DG 18:0_18:2

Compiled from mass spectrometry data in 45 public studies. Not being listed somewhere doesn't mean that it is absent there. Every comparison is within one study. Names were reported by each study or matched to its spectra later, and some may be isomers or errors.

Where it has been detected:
• blood plasma (Homo sapiens) — 6 studies
• liver (Mus musculus) — 5 studies
• blood plasma (Mus musculus) — 5 studies
• left ventricle (Homo sapiens) — 2 studies
• basal ganglia (Mus musculus) — 2 studies
• cerebellum (Mus musculus) — 2 studies
• cerebral cortex (Mus musculus) — 2 studies
• hippocampus (Mus musculus) — 2 studies
• hypothalamus (Mus musculus) — 2 studies
• medulla (Mus musculus) — 2 studies
• midbrain (Mus musculus) — 2 studies
• olfactory bulb (Mus musculus) — 2 studies
• pons (Mus musculus) — 2 studies
• thalamus (Mus musculus) — 2 studies
• lung (Mus musculus) — 2 studies
• bulb (Allium sativum) — 1 study
• aerial parts (Arabidopsis thaliana) — 1 study
• shoot (Arabidopsis thaliana) — 1 study
• blood plasma (Canis lupus familiaris) — 1 study
• fruit (Fragaria x ananassa) — 1 study
• latex (Hevea brasiliensis) — 1 study
• latex (Hevea guianensis) — 1 study
• latex (Hevea pauciflora) — 1 study
• latex (Hevea spruceana) — 1 study
• tongue (Homo sapiens) — 1 study
• subcutaneous adipose tissue (Homo sapiens) — 1 study
• visceral adipose tissue (Homo sapiens) — 1 study
• adipose stem cells (Homo sapiens) — 1 study
• feces (Homo sapiens) — 1 study
• umbilical cord blood plasma (Homo sapiens) — 1 study
• U2OS cells (Homo sapiens) — 1 study
• MCF-7 cells (Homo sapiens) — 1 study
• T-47D cells (Homo sapiens) — 1 study
• A549 cells (Homo sapiens) — 1 study
• blood (Homo sapiens) — 1 study
• leaf (Lactuca sativa) — 1 study
• fruit (Malus domestica) — 1 study
• adrenal gland (Mus musculus) — 1 study
• brain (Mus musculus) — 1 study
• brown adipose tissue (Mus musculus) — 1 study
• eye (Mus musculus) — 1 study
• kidney (Mus musculus) — 1 study
• small intestine (Mus musculus) — 1 study
• white adipose tissue (Mus musculus) — 1 study
• heart (Mus musculus) — 1 study
• feces (Mus musculus) — 1 study
• bone marrow-derived macrophages (Mus musculus) — 1 study
• liver tumor (Mus musculus) — 1 study
• entorhinal cortex (Mus musculus) — 1 study
• primary visual cortex (Mus musculus) — 1 study
• lung (Mus musculus with Mycobacterium tuberculosis) — 1 study
• bone marrow myeloid cells (Mus musculus) — 1 study
• heart ventricle (Mus musculus) — 1 study
• CD8+ T cells (Mus musculus) — 1 study
• mPDAC1 cells (Mus musculus) — 1 study
• pancreatic tumor cancer cells (Mus musculus) — 1 study
• pancreatic cancer cells (Mus musculus) — 1 study
• white adipose tissue (Myotis lucifugus) — 1 study
• leaf (Ocimum basilicum) — 1 study
• aerial parts (Oryza sativa) — 1 study
• blood plasma (Rattus norvegicus) — 1 study
• heart (Rattus norvegicus) — 1 study
• kidney (Rattus norvegicus) — 1 study
• lung (Rattus norvegicus) — 1 study
• liver (Rattus norvegicus) — 1 study
• fruit (Solanum lycopersicum) — 1 study
• aerial parts (Solanum melongena) — 1 study

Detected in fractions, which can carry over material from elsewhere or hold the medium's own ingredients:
• skeletal muscle, mitochondria (Homo sapiens) — 1 study
• kidney cortex, mitochondria (Rattus norvegicus) — 1 study

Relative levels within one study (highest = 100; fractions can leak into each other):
• Mus musculus: thalamus 100, cerebellum 97, medulla 86, pons 83, down to olfactory bulb 31

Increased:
• blood plasma of fasted adult Beagle dogs in the tetracosactide study; tetracosactide (25 weeks) vs before treatment: 3.9-fold (n=6)
• blood plasma of adult male FVB/NJ mice; streptozotocin-induced diabetes (16 weeks) vs non-diabetic vehicle: 6.8-fold (n=6)
• blood plasma of adult human donors; diabetic kidney disease vs healthy control: 1.7-fold (n=15)
• bone marrow-derived macrophages from male C57BL/6J mice; acetylated LDL preload vs untreated: 7.5-fold (n=4)
• bone marrow-derived macrophages from male C57BL/6J mice; TLR2 ligand (48 h) vs untreated: 1.7-fold (n=4)
• bone marrow-derived macrophages from male C57BL/6J mice; TLR3 ligand (48 h) vs untreated: 2-fold (n=4)
• bone marrow-derived macrophages from male C57BL/6J mice; TLR4 ligand (48 h) vs untreated: 2.5-fold (n=4); this study has 2 more such comparisons
• bone marrow-derived macrophages differentiated in culture from C57BL/6J mice; TLR7 ligand (48 h) vs untreated: 1.8-fold (n=4)
• bone marrow-derived macrophages differentiated in culture from C57BL/6J mice; TLR9 ligand (48 h) vs untreated: 1.7-fold (n=4)
• bone marrow-derived macrophages from C57BL/6J mice; TLR3 ligand (48 h) vs untreated, TRIF knockout: 1.5-fold (n=4)
• bone marrow-derived macrophages from C57BL/6J mice; TLR2 ligand (48 h) vs untreated: 1.7-fold (n=4)
• bone marrow-derived macrophages from C57BL/6J mice; TLR3 ligand (48 h) vs untreated: 1.5-fold (n=4)
• bone marrow-derived macrophages from C57BL/6J mice; TLR4 ligand (48 h) vs untreated: 1.6-fold (n=4)
• bone marrow-derived macrophages from C57BL/6J mice; TLR7 ligand (48 h) vs untreated: 1.8-fold (n=4)
• bone marrow-derived macrophages from C57BL/6J mice; TLR9 ligand (48 h) vs untreated: 1.8-fold (n=4)
• bone marrow-derived macrophages from C57BL/6J mice, wild-type; TLR4 ligand vs untreated: 1.6-fold (n=4)
• bone marrow-derived macrophages from C57BL/6J mice, IFNAR knockout; interferon-gamma vs untreated, in IFNAR knockout cells: 1.6-fold (n=4)
• eye of 8-10 week old male C57BL/6J mice; Fads2 knockout vs wild type: 1.8-fold (n=3)
• feces of six-month-old infants; atopic dermatitis with food allergy vs atopic dermatitis without food allergy: 3.3-fold (n=30)
• left ventricle heart tissue of mice; infarct region 3 h after ischemia/reperfusion vs sham control: 2.8-fold (n=6)
• left ventricle heart tissue of mice; border region 3 h after ischemia/reperfusion vs sham control: 1.8-fold (n=6)
• liver of 8-10 week old male C57BL/6J mice; Fads2 knockout vs wild type: 2.6-fold (n=3)
• human MCF-7 breast cancer cells; giredestrant plus palbociclib (7 days) vs DMSO: 1.8-fold (n=4)
• mouse pancreatic ductal adenocarcinoma mPDAC1 cells cultured in RPMI; alpha-eleostearic acid (50 uM, 24 h) vs vehicle, in RPMI: 2.6-fold (n=3)
• mouse mPDAC1 pancreatic cancer cells cultured in TIFM (tumor interstitial fluid medium); tung oil-BSA vs fatty acid-free BSA, cells in TIFM: 3.3-fold (n=3)
• white adipose tissue of adult male F344 rats; 8 weeks of endurance training vs sedentary control: 2.2-fold (n=5)

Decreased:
• blood plasma of adult male FVB/N mice; swim training (4 weeks) vs non-swimming: 2.5-fold (n=6)
• activated OT-I CD8+ T cells from mice expanded in culture; phosphoethanolamine (1 day) vs control medium: 4.1-fold (n=5)
• activated OT-I CD8+ T cells from mice expanded in culture; phosphoethanolamine (3 days) vs control medium: 4.6-fold (n=5)
• activated OT-I CD8+ T cells from mice expanded in culture; phosphoethanolamine (5 days) vs control medium: 4.8-fold (n=5)

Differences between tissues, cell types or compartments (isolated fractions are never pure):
• brain regions of 92-week-old wild-type C57BL/6N mice; cerebellum vs cerebral cortex: 1.6-fold higher (n=16)